Title: NP_001026427.2, 26S proteasome non-ATPase regulatory subunit 14, Gallus gallus

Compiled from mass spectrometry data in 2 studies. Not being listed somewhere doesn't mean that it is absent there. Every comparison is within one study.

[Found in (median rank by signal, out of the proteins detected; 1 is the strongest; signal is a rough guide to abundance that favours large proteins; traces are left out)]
- DF-1 cells: rank 410 of 2800 (1 study)
- DF-1 cells (Gallus gallus with Infectious bursal disease virus): rank 470 of 2900 (1 study)
- upper beak epithelium: rank 610 of 1500 (1 study)
- egg tooth: rank 610 of 1400 (1 study)